Title: NCU02423 (Mitoferrin-1), Neurospora crassa

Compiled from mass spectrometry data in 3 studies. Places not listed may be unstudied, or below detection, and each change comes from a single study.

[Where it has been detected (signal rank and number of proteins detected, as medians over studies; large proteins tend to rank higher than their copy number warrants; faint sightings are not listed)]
- mycelium — no. 1700 of 3600 (1 study)
- conidia — no. 2000 of 3600 (1 study)
- cultured cells — no. 2200 of 3200 (2 studies, 1900 to 2500)